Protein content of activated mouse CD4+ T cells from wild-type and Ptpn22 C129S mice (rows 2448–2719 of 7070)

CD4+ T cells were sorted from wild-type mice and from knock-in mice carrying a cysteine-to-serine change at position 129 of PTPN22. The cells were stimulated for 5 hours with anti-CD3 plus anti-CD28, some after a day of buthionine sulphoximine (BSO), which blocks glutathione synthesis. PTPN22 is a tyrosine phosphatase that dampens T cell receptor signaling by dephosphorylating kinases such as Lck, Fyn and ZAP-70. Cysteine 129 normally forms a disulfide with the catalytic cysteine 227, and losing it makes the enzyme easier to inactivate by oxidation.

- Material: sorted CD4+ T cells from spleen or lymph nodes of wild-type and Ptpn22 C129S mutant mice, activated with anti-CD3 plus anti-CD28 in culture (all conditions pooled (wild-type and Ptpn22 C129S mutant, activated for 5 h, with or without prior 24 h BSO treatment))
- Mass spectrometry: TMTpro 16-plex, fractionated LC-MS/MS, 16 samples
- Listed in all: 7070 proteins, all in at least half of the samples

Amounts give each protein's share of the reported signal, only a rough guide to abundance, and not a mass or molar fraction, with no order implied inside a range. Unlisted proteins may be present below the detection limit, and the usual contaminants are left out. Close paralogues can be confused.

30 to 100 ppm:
BRCA1-A complex subunit Abraxas 1 (Abraxas1); Golgi resident protein GCP60 (Acbd3); Malonate--CoA ligase ACSF3, mitochondrial (Acsf3); Acetyl-coenzyme A synthetase 2-like, mitochondrial (Acss1); Actin, cytoplasmic 2 (Actg1); Alpha-centractin (Actr1a); ADP-ribosylhydrolase ARH3 (Adprs); RAC-beta serine/threonine-protein kinase (Akt2); Dolichyl-phosphate beta-glucosyltransferase (Alg5); AMP deaminase 2 (Ampd2); Rho GTPase-activating protein 27 (Arhgap27); Actin-related protein 2/3 complex subunit 5-like protein (Arpc5l); Isoaspartyl peptidase/L-asparaginase (Asrgl1); ATPase family, AAA domain containing 2B (Atad2b); Apoptosis regulator BAX (Bax); Bromodomain adjacent to zinc finger domain protein 2A (Baz2a); Bcl-2-binding component 3 (Bbc3); BRCA2 and CDKN1A-interacting protein (Bccip); BMS1 homolog, ribosome assembly protein (Yeast) (Bms1); Ribosome biogenesis protein BOP1 (Bop1); Bromodomain-containing protein 8 (Brd8); Calcium/calmodulin-dependent protein kinase type II subunit gamma (Camk2g); Coiled-coil domain-containing protein 22 (Ccdc22); CD2 antigen cytoplasmic tail-binding protein 2 (Cd2bp2).
Cyclin-dependent kinase 7 (Cdk7); Charged multivesicular body protein 2a (Chmp2a); ATP-dependent clpX-like chaperone, mitochondrial (Clpx); UMP-CMP kinase 2, mitochondrial (Cmpk2); CCR4-NOT transcription complex subunit 6-like (Cnot6l); Conserved oligomeric Golgi complex subunit 7 (Cog7); Catechol O-methyltransferase domain-containing protein 1 (Comtd1); Coatomer subunit gamma-2 (Copg2); Protein disulfide isomerase Creld2 (Creld2); Casein kinase II subunit alpha (Csnk2a1); Dipeptidyl peptidase 1 (Ctsc); Pre-mRNA-splicing factor CWC25 homolog (Cwc25); CWF19-like protein 2 (Cwf19l2); CXXC-type zinc finger protein 1 (Cxxc1); mRNA-decapping enzyme 1A (Dcp1a); ATP-dependent DNA helicase DDX31 (Ddx31); DENN domain-containing protein 1C (Dennd1c); Derlin-1 (Derl1); Desmin (Des); Disco-interacting protein 2 homolog B (Dip2b); DNA (cytosine-5)-methyltransferase 3A (Dnmt3a); Aspartyl aminopeptidase (Dnpep); tRNA-dihydrouridine(47) synthase [NAD(P)(+)]-like (Dus3l); Dynein light chain 1, cytoplasmic (Dynll1).
Dual specificity tyrosine-phosphorylation-regulated kinase 1A (Dyrk1a); Histone-lysine N-methyltransferase EHMT2 (Ehmt2); Translation initiation factor eIF2B subunit alpha (Eif2b1); Eukaryotic translation initiation factor 2D (Eif2d); Eukaryotic translation initiation factor 6 (Eif6); General transcription and DNA repair factor IIH helicase/translocase subunit XPB (Ercc3); Exocyst complex component 7 (Exoc7); Exosome complex component RRP41 (Exosc4); Protein FAM98B (Fam98b); FH1/FH2 domain-containing protein 1 (Fhod1); Pre-mRNA 3'-end-processing factor FIP1 (Fip1l1); FAD synthase (Flad1); Flavin-containing monooxygenase 5 (Fmo5); Ketosamine-3-kinase (Fn3krp); Formin-binding protein 4 (Fnbp4); GA-binding protein alpha chain (Gabpa); N-acetylgalactosamine-6-sulfatase (Galns); Polypeptide N-acetylgalactosaminyltransferase 2 (Galnt2); Neutral alpha-glucosidase C (Ganc); Glutamate--cysteine ligase catalytic subunit (Gclc); Gem-associated protein 5 (Gemin5); ATPase GET3 (Get3); Glucocorticoid modulatory element-binding protein 2 (Gmeb2); GEM-interacting protein (Gmip).
Guanine nucleotide-binding protein G(s) subunit alpha isoforms XLas (Gnas); Guanine nucleotide-binding protein G(I)/G(S)/G(T) subunit beta-1 (Gnb1); GPI-anchor transamidase component GPAA1 (Gpaa1); GPALPP motifs-containing protein 1 (Gpalpp1); Transcription initiation factor IIA subunit 2 (Gtf2a2); H-2 class I histocompatibility antigen, K-B alpha chain (H2-K1); Protein HEXIM1 (Hexim1); High mobility group protein 20A (Hmg20a); High mobility group protein 2-like 1 (Hmgxb4); Heterogeneous nuclear ribonucleoprotein A3 (Hnrnpa3); Protein HTATIP2 (Htatip2); IgE-binding protein (Iap); Inositol monophosphatase 2 (Impa2); Inverted formin-2 (Inf2); Chromatin-remodeling ATPase INO80 (Ino80); Integrator complex subunit 14 (Ints14); Importin-4 (Ipo4); Interleukin-1 receptor-associated kinase 4 (Irak4); Interferon regulatory factor 2-binding protein 1 (Irf2bp1); Immunity-related GTPase family M protein 1 (Irgm1); Ubiquitin-like protein ISG15 (Isg15); Integrin alpha-6 (Itga6); DNA/RNA-binding protein KIN17 (Kin); Histone-lysine N-methyltransferase 2D (Kmt2d).
Lysosome-associated membrane glycoprotein 1 (Lamp1); Leupaxin (Lpxn); Alpha-2-macroglobulin receptor-associated protein (Lrpap1); Leucine-rich repeat-containing protein 59 (Lrrc59); Protein LSM12 (Lsm12); U6 snRNA-associated Sm-like protein LSm2 (Lsm2); T-lymphocyte surface antigen Ly-9 (Ly9); E3 ubiquitin-protein transferase MAEA (Maea); m-AAA protease-interacting protein 1, mitochondrial (Maip1); Mannosyl-oligosaccharide 1,2-alpha-mannosidase IA (Man1a1); Dual specificity mitogen-activated protein kinase kinase 4 (Map2k4); Mitogen-activated protein kinase kinase kinase 19 (Map3k19); Mitogen-activated protein kinase kinase kinase kinase 1 (Map4k1); Mitochondrial antiviral-signaling protein (Mavs); Methylcrotonoyl-CoA carboxylase beta chain, mitochondrial (Mccc2); Mast cell protease 4 (Mcpt4); Mediator of RNA polymerase II transcription subunit 1 (Med1); Mediator of RNA polymerase II transcription subunit 14 (Med14); Mediator of RNA polymerase II transcription subunit 20 (Med20); Mediator of RNA polymerase II transcription subunit 8 (Med8); Protein MEMO1 (Memo1); Migration and invasion enhancer 1 (Mien1); Mesoderm induction early response protein 1 (Mier1); Putative helicase MOV-10 (Mov10).
Macrophage-expressed gene 1 protein (Mpeg1); Large ribosomal subunit protein uL24m (Mrpl24); Large ribosomal subunit protein mL37 (Mrpl37); Large ribosomal subunit protein uL29m (Mrpl47); Small ribosomal subunit protein uS11m (Mrps11); Small ribosomal subunit protein mS25 (Mrps25); Small ribosomal subunit protein mS31 (Mrps31); Small ribosomal subunit protein uS7m (Mrps7); Mitochondrial peptide methionine sulfoxide reductase (Msra); Metastasis-associated protein MTA3 (Mta3); Multivesicular body subunit 12A (Mvb12a); Myosin light chain 1/3, skeletal muscle isoform (Myl1); NEDD8-activating enzyme E1 regulatory subunit (Nae1); Neutral cholesterol ester hydrolase 1 (Nceh1); Neutrophil cytosol factor 1 (Ncf1); BOS complex subunit NCLN (Ncln); NADH dehydrogenase [ubiquinone] 1 alpha subcomplex subunit 12 (Ndufa12); NADH dehydrogenase [ubiquinone] 1 alpha subcomplex assembly factor 4 (Ndufaf4); Protein arginine methyltransferase NDUFAF7, mitochondrial (Ndufaf7); NADH dehydrogenase [ubiquinone] 1 beta subcomplex subunit 7 (Ndufb7); Adaptin ear-binding coat-associated protein 2 (Necap2); NIF3-like protein 1 (Nif3l1); Nucleolar complex protein 3 homolog (Noc3l); Cytosolic 5'-nucleotidase 3A (Nt5c3a).
Nuclear ubiquitous casein and cyclin-dependent kinase substrate 1 (Nucks1); Protein numb homolog (Numb); NTF2-related export protein 1 (Nxt1); N-glycosylase/DNA lyase (Ogg1); Inactive ubiquitin thioesterase OTULINL (Otulinl); Poly(ADP-ribose) glycohydrolase (Parg); Propionyl-CoA carboxylase beta chain, mitochondrial (Pccb); PCI domain-containing protein 2 (Pcid2); Prenylcysteine oxidase 1 (Pcyox1); PDZ and LIM domain protein 4 (Pdlim4); [Pyruvate dehydrogenase [acetyl-transferring]]-phosphatase 1, mitochondrial (Pdp1); 3-phosphoinositide-dependent protein kinase 1 (Pdpk1); Peflin (Pef1); Phosphorylated adapter RNA export protein (Phax); Phosphatidylinositol 3-kinase catalytic subunit type 3 (Pik3c3); Phosphoinositide 3-kinase regulatory subunit 4 (Pik3r4); Membrane-associated phosphatidylinositol transfer protein 1 (Pitpnm1); Phospholipase B-like 1 (Plbd1); Pyridoxine-5'-phosphate oxidase (Pnpo); POC1 centriolar protein homolog B (Poc1b); Polymerase delta-interacting protein 2 (Poldip2); DNA-directed RNA polymerases I and III subunit RPAC1 (Polr1c); Processing of 1, ribonuclease P/MRP family, (S. cerevisiae) (Pop1); Protein phosphatase 3 catalytic subunit alpha (Ppp3ca).
Serine/threonine-protein phosphatase 2B catalytic subunit beta isoform (Ppp3cb); Lysosomal Pro-X carboxypeptidase (Prcp); PR domain zinc finger protein 2 (Prdm2); Guanine nucleotide-exchange factor SEC12 (Preb); Pre-mRNA-splicing factor 18 (Prpf18); Ribose-phosphate pyrophosphokinase 2 (Prps2); Proteasome subunit alpha type-2 (Psma2); Proteasome subunit beta type-3 (Psmb3); PSME3-interacting protein (Psme3ip1); Prothymosin alpha (Ptma); Parathymosin (Ptms); Splicing factor C9orf78 homolog (Q3TQI7); Uncharacterized protein KIAA1143 homolog (Q8K039); Ras-related protein Rab-8B (Rab8b); UV excision repair protein RAD23 homolog B (Rad23b); Retinoic acid-induced protein 1 (Rai1); Ras GTPase-activating protein 1 (Rasa1); RNA-binding protein 7 (Rbm7); RNA-binding protein 8A (Rbm8a); Protein RER1 (Rer1); RNA exonuclease 4 (Rexo4); Rho-related GTP-binding protein RhoF (Rhof); Chaperone Ric-8A (Ric8a); Ribonuclease T2 (Rnaset2).
Ring finger protein 113A2 (Rnf113a2); mRNA-capping enzyme (Rngtt); Ribosomal protein eL22-like 1 (Rpl22l1); Small ribosomal subunit protein uS19 (Rps15); Ras-related GTP-binding protein A (Rraga); RWD domain-containing protein 1 (Rwdd1); Protein S100-A6 (S100a6); Histone deacetylase complex subunit SAP130 (Sap130); Small COPII coat GTPase SAR1B (Sar1b); Store-operated calcium entry-associated regulatory factor (Saraf); Protein scribble homolog (Scrib); SCY1-like protein 2 (Scyl2); Protein sel-1 homolog 1 (Sel1l); Sentrin-specific protease 1 (Senp1); Sentrin-specific protease 3 (Senp3); Serpin B6 (Serpinb6); Histone-lysine N-methyltransferase SETD2 (Setd2); Endophilin-B2 (Sh3glb2); Signal-induced proliferation-associated 1-like protein 1 (Sipa1l1); SLAIN motif-containing protein 1 (Slain1); Solute carrier family 2, facilitated glucose transporter member 3 (Slc2a3); Sarcolemmal membrane-associated protein (Slmap); SWI/SNF-related matrix-associated actin-dependent regulator of chromatin subfamily D member 1 (Smarcd1); Vacuolar-sorting protein SNF8 (Snf8).
U2 small nuclear ribonucleoprotein B'' (Snrpb2); Sortilin-related receptor (Sorl1); Son of sevenless homolog 1 (Sos1); Transcription factor Sp1 (Sp1); Serine palmitoyltransferase 2 (Sptlc2); Sequestosome-1 (Sqstm1); Signal recognition particle receptor subunit alpha (Srpra); Serine/arginine-rich splicing factor 9 (Srsf9); Translocon-associated protein subunit alpha (Ssr1); Stomatin-like protein 2, mitochondrial (Stoml2); Spermatid perinuclear RNA-binding protein (Strbp); Syntaxin-7 (Stx7); Synaptojanin-1 (Synj1); Transforming acidic coiled-coil-containing protein 1 (Tacc1); TBC1 domain family member 2B (Tbc1d2b); Serine/threonine-protein kinase TBK1 (Tbk1); Testis development-related protein (Tdrp); 52 kDa repressor of the inhibitor of the protein kinase (Thap12); THO complex subunit 6 homolog (Thoc6); THO complex subunit 7 homolog (Thoc7); Mitochondrial import inner membrane translocase subunit TIM50 (Timm50); TIP41-like protein (Tiprl); Tight junction-associated protein 1 (Tjap1); Trimethyllysine dioxygenase, mitochondrial (Tmlhe).
Transmembrane protein with metallophosphoesterase domain (Tmppe); Mitochondrial import receptor subunit TOM22 homolog (Tomm22); Trafficking protein particle complex subunit 12 (Trappc12); Trafficking protein particle complex subunit 5 (Trappc5); Trafficking protein particle complex subunit 9 (Trappc9); E3 ubiquitin-protein ligase TRIM21 (Trim21); E3 ubiquitin-protein ligase TRIM34A (Trim34a); Thyroid hormone receptor interactor 11 (Trip11); Transient receptor potential cation channel subfamily V member 2 (Trpv2); Transcription termination factor 1 (Ttf1); Ubiquitin-like modifier-activating enzyme 7 (Uba7); Ubiquitin-associated and SH3 domain-containing protein B (Ubash3b); Ubiquitin-conjugating enzyme E2 D2 (Ube2d2); Ubiquitin carboxyl-terminal hydrolase isozyme L3 (Uchl3/Uchl4); Uridine-cytidine kinase-like 1 (Uckl1); UTP--glucose-1-phosphate uridylyltransferase (Ugp2); E3 ubiquitin-protein ligase UHRF2 (Uhrf2); UPF3 regulator of nonsense transcripts homolog B (yeast) (Upf3b); Ubiquitin carboxyl-terminal hydrolase 25 (Usp25); Valine--tRNA ligase, mitochondrial (Vars2); Deubiquitinating protein VCPIP1 (Vcpip1); Vacuolar protein sorting-associated protein 18 homolog (Vps18); Vacuolar protein sorting-associated protein 4A (Vps4a); WD repeat-containing protein 70 (Wdr70).
Protein Wiz (Wiz); ATP-dependent zinc metalloprotease YME1L1 (Yme1l1); Zinc finger CCCH domain-containing protein 6 (Zc3h6); Zinc finger C3HC-type protein 1 (Zc3hc1); Zinc finger, C3H1-type containing (Zfc3h1); Zinc finger protein 62 (Zfp62); Zinc finger X-chromosomal protein (Zfx); Zinc finger protein 143 (Znf143).